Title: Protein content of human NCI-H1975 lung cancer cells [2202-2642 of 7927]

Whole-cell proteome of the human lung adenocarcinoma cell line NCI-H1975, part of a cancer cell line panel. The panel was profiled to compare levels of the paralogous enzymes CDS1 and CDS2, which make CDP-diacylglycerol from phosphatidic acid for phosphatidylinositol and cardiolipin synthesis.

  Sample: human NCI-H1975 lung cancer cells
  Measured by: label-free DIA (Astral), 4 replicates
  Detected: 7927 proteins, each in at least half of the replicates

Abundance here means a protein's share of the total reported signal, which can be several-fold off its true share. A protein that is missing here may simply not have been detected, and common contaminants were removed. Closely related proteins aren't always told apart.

gene_name	abundance (ppm)	seen_in
MRPL18	55	4/4
FASTKD2	55	4/4
COX6B1	55	4/4
RAB11A	55	3/4
FKBP11	55	4/4
RIC8A	55	4/4
NCOA5	55	4/4
GTPBP3	55	4/4
SUCLA2	55	4/4
H2BC12L	55	4/4
KRR1	55	4/4
DIMT1	55	4/4
CD63	55	4/4
MAP1B	55	4/4
PYCR1	55	4/4
VKORC1L1	55	4/4
DARS2	54	4/4
CDK4	54	4/4
DDX50	54	4/4
MPC1	54	4/4
SAFB2	54	4/4
DRG2	54	4/4
PTGES	54	4/4
JUND	54	4/4
UBASH3B	54	4/4
PPP4C	54	4/4
CTR9	54	4/4
ERCC6L	54	4/4
GNS	54	4/4
PDIA5	54	4/4
SPECC1	54	4/4
MACROD1	54	4/4
OCIAD1	54	4/4
PICALM	54	4/4
JPT2	54	4/4
PPP3R1	54	4/4
MTX2	54	4/4
HAX1	54	4/4
ZFP91	53	4/4
ARFGAP2	53	4/4
ZW10	53	4/4
RIDA	53	4/4
MAIP1	53	4/4
DBR1	53	4/4
GEMIN4	53	4/4
MRPL41	53	4/4
SUN1	53	4/4
CISD2	53	4/4
VPS4B	53	4/4
THOC6	53	4/4
RPE/RPEL1	53	4/4
COPS7A	53	4/4
COX15	53	4/4
WDR36	53	4/4
POLR1C	53	4/4
NF2	53	4/4
SH3GLB2	53	4/4
SEPTIN10	53	4/4
MRPL45	53	4/4
TSPAN4	53	4/4
ATRX	53	4/4
TMED8	52	4/4
CAP2	52	4/4
ALG8	52	4/4
FLOT1	52	4/4
XAB2	52	4/4
SIGMAR1	52	4/4
CRNKL1	52	4/4
DPY19L1	52	4/4
FAF2	52	4/4
NLE1	52	4/4
PDHX	52	4/4
MTPN	52	4/4
MMGT1	52	4/4
NUP58	52	4/4
QRICH1	52	4/4
MIX23	52	4/4
RIOX2	52	4/4
VAC14	52	4/4
RPS6KB2	52	4/4
NDUFB3	52	4/4
ALDH4A1	52	4/4
WBP2	52	4/4
SHMT1	52	4/4
ARL2	52	4/4
TOMM22	52	4/4
LZTFL1	51	4/4
NADK2	51	4/4
ACYP1	51	4/4
HIBCH	51	4/4
UBE4A	51	4/4
ACTN2	51	2/4
PLD1	51	4/4
PRKCD	51	4/4
RP2	51	4/4
POLR2C	51	4/4
PPIH	51	4/4
THOC3	51	4/4
CPSF3	51	4/4
NQO2	51	4/4
OCIAD2	51	4/4
DHX16	51	4/4
NUP37	51	4/4
C2CD4A	51	2/4
LYPLA2	51	4/4
CYRIB	51	4/4
NFKB1	51	4/4
OGFOD1	51	4/4
RPS6KA1	51	4/4
UTP20	51	4/4
SON	51	4/4
TFB2M	51	4/4
SMYD5	51	4/4
LSM12	51	4/4
LZIC	51	4/4
LARP7	51	4/4
AGFG1	51	4/4
PALS2	51	4/4
ACOT1	50	4/4
NOC3L	50	4/4
ARHGAP5	50	4/4
ERBIN	50	4/4
DALRD3	50	4/4
BAIAP2L1	50	4/4
KNSTRN	50	4/4
GBP2	50	4/4
GBF1	50	4/4
GPATCH4	50	4/4
PPP1R10	50	4/4
NUDT1	50	4/4
EXOSC8	50	4/4
CYP1B1	50	4/4
DDX56	50	4/4
ODF2	50	4/4
MAP2K3	50	4/4
THUMPD1	50	4/4
MRPL2	50	4/4
POLR2K	50	4/4
GALE	50	4/4
DUS3L	50	4/4
LMCD1	50	4/4
RAD21	50	4/4
CD2BP2	50	4/4
MRPL23	50	4/4
NUFIP2	50	4/4
PTCD3	50	4/4
RRP1B	50	4/4
PAPSS1	49	4/4
BRD4	49	4/4
MRPS35	49	4/4
PKP3	49	4/4
PRRC2A	49	4/4
NUP88	49	4/4
MCU	49	4/4
CAVIN2	49	4/4
DDX10	49	4/4
KIAA1143	49	4/4
VPS45	49	4/4
GATAD2B	49	4/4
ACTR10	49	4/4
DAP	49	4/4
SMARCE1	49	4/4
TXN2	49	4/4
HECTD1	49	4/4
HSP90AB4P	49	4/4
SLC25A12	49	4/4
DHX35	49	4/4
BUD13	49	4/4
MRPL4	49	4/4
TPMT	49	4/4
ACOX1	49	4/4
NHLRC2	49	4/4
NEU1	49	4/4
MFAP1	49	4/4
NELFCD	48	4/4
MOB4	48	4/4
ZMAT2	48	4/4
ZNF622	48	4/4
USP15	48	4/4
ADAM9	48	4/4
KGD4	48	4/4
TXNDC9	48	4/4
BPNT2	48	4/4
BRI3BP	48	4/4
THEM6	48	4/4
TOM1L2	48	4/4
XPO7	48	4/4
MRPS17	48	4/4
TMEM214	48	4/4
DCAF11	48	4/4
PATL1	48	4/4
PPP1R7	48	4/4
NOB1	48	4/4
GOLGA4	48	4/4
CEP55	48	4/4
MMS19	48	4/4
RNF113A	48	4/4
GIPC1	48	4/4
NDUFB5	47	4/4
COA7	47	4/4
NXF1	47	4/4
SCYL1	47	4/4
TRAFD1	47	4/4
USP39	47	4/4
TRAPPC13	47	4/4
GTF2F1	47	4/4
PPP2R5E	47	4/4
EXOC4	47	4/4
ATP1B1	47	4/4
DNAJB12	47	4/4
MRPL20	47	4/4
ACAA1	47	4/4
CCDC25	47	4/4
SRP68	47	4/4
DLG5	47	4/4
FAIM	47	4/4
ATG7	47	4/4
RBMXL1	47	4/4
GATAD2A	47	4/4
DUSP12	47	4/4
METAP2	47	4/4
RTF2	47	4/4
CHP1	47	4/4
TMF1	47	4/4
SYTL4	47	4/4
RAP2B	46	4/4
LSM3	46	3/4
SHPK	46	4/4
DERL1	46	4/4
DUSP23	46	4/4
UBE2L6	46	4/4
PIGT	46	4/4
ITSN1	46	4/4
UBE2O	46	4/4
IFIT1	46	4/4
LMF2	46	4/4
NACA4P	46	4/4
ACD	46	4/4
SNX1	46	4/4
KRAS	46	4/4
PML	46	4/4
PLPBP	46	4/4
TBCE	46	4/4
TTC4	46	4/4
STX5	46	4/4
THYN1	46	4/4
GTF2A2	46	4/4
PRKAG1	46	4/4
MRPL12	46	4/4
TNS3	46	4/4
KATNB1	46	4/4
EMC2	46	4/4
ARAF	46	4/4
ESF1	46	4/4
TOR1AIP1	46	4/4
PTRH2	46	4/4
THG1L	46	4/4
RTF1	46	4/4
RIMOC1	45	4/4
NOP14	45	4/4
VPS25	45	4/4
TUBGCP2	45	4/4
LAMTOR4	45	4/4
MRPL58	45	4/4
GOLGB1	45	4/4
TMPO	45	4/4
MRPS31	45	4/4
DCUN1D1	45	4/4
MRPL28	45	4/4
WASF2	45	4/4
ZNF326	45	4/4
CKS2	45	4/4
GIGYF2	45	4/4
MEPCE	45	4/4
ATP6V1H	45	4/4
SEC24D	45	4/4
IDH3G	45	4/4
NDC80	45	4/4
MED6	45	4/4
CPD	45	4/4
STX12	45	4/4
HSPA2	45	4/4
RAB3GAP1	45	4/4
GFM2	45	4/4
CSK	45	4/4
YME1L1	45	4/4
SNX5	45	4/4
ACY1	45	4/4
UBL4A	45	4/4
ALG2	45	4/4
NUP160	45	4/4
GGPS1	45	4/4
ACBD3	45	4/4
USP14	45	4/4
MRI1	45	4/4
KPNA6	45	4/4
NUP188	44	4/4
ADPGK	44	4/4
LARS2	44	4/4
TBCD	44	4/4
NUF2	44	4/4
MRPL30	44	4/4
NUDT11/NUDT4/NUDT10/…	44	4/4
RPRD1B	44	4/4
INF2	44	4/4
FNBP1	44	4/4
RNF181	44	4/4
WFS1	44	4/4
HNRNPLL	44	4/4
POP1	44	4/4
TPX2	44	4/4
PUM3	44	4/4
LRRC40	44	4/4
DBI	44	4/4
GRN	44	4/4
TAP2	44	4/4
GMPR2	44	4/4
TARS2	44	4/4
DOLPP1	44	4/4
KIF16B	44	4/4
CBS	44	4/4
GSPT2	44	4/4
N4BP1	44	4/4
PVR	44	4/4
DDX41	44	4/4
YIPF4	44	4/4
CCDC43	44	4/4
RAB22A	44	4/4
HMCES	43	4/4
GPKOW	43	4/4
PSME3IP1	43	4/4
PIN4	43	4/4
SLAIN2	43	4/4
NUBP1	43	4/4
F11R	43	4/4
PPP1R2/PPP1R2B	43	4/4
KRI1	43	4/4
TMX2	43	4/4
SRP19	43	4/4
GOSR1	43	4/4
CRIP2	43	4/4
TRNT1	43	4/4
TPD52L1	43	4/4
CNOT10	43	4/4
APPL1	43	4/4
SHTN1	43	4/4
PRRC2C	43	4/4
ICAM1	43	4/4
PWP2	43	4/4
IMP4	43	4/4
SLC30A7	43	4/4
ERAL1	43	4/4
RCN2	43	4/4
SCCPDH	43	4/4
RAB3GAP2	43	4/4
DOHH	43	4/4
PYCR3	43	4/4
CAMSAP1	43	4/4
SRD5A3	43	4/4
DR1	43	4/4
PUS7	43	4/4
MRPL13	43	4/4
NOL11	43	4/4
SEC24B	43	4/4
UBXN7	42	4/4
ZGPAT	42	4/4
GAA	42	4/4
SLC30A1	42	4/4
EPS15L1	42	4/4
CHKA	42	4/4
CLIP2	42	4/4
LXN	42	4/4
KIF2A	42	4/4
TATDN1	42	4/4
DDX52	42	4/4
RBM26	42	4/4
PACS1	42	4/4
STAT5A/STAT5B	42	4/4
PTK7	42	4/4
KCTD14	42	4/4
CRLF3	42	4/4
DHRS7B	42	4/4
NR2C2AP	42	4/4
CDC20	42	4/4
PEX14	42	4/4
SNRPF	42	4/4
HDAC3	42	4/4
HIP1	42	4/4
RASA1	42	4/4
OSBPL11	42	4/4
SUMF2	42	4/4
IQGAP3	42	4/4
NSUN2	42	4/4
PIGS	42	4/4
DNASE2	42	4/4
WDR46	42	4/4
MRPL48	42	4/4
BRD3	42	4/4
USP24	42	4/4
CAMK2D	42	4/4
DHFR	42	4/4
COX7A2	42	4/4
RABL3	41	4/4
OGFR	41	4/4
NOSIP	41	4/4
SLC35F6	41	4/4
UTP4	41	4/4
POLDIP3	41	4/4
TIMM29	41	4/4
PTGFRN	41	4/4
BUD31	41	4/4
PDS5B	41	4/4
NOP53	41	4/4
MYO1E	41	4/4
ANKRD52	41	4/4
RABGGTB	41	4/4
SEL1L	41	4/4
STEAP3	41	4/4
UNC93B1	41	4/4
ATP6V1C1	41	4/4
SLC25A10	41	4/4
SEC16A	41	4/4
COLGALT2	41	3/4
ERMP1	41	4/4
IKBIP	41	4/4
CDK2	41	4/4
ECHDC1	41	4/4
CD276	41	4/4
GSK3B	41	4/4
NCKIPSD	41	4/4
ECD	41	4/4
FLYWCH2	41	4/4
MKRN2	40	4/4
FAH	40	4/4
RAI14	40	4/4
PLEKHA5	40	4/4
SIRT5	40	4/4
CLTB	40	4/4
COX7C	40	4/4
PCCB	40	4/4
CPT2	40	4/4